BP0190, Probable orn/arg/lys decarboxylase in Bordetella pertussis

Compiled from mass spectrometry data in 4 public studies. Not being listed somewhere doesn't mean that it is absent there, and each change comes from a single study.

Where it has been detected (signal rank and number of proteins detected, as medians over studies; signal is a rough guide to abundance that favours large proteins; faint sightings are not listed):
• cultured cells	rank 310 of 1500 (4 studies, 86 to 560)

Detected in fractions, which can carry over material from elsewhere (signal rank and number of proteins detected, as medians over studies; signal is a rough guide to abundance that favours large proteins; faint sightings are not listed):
• cultured cells, culture medium	rank 190 of 710 (1 study)

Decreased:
• Bordetella pertussis Tohama I bacterial cells grown in Stainer-Scholte medium | JN1 rplN 5'-UTR mutant vs wild type | 1.7× (n=3)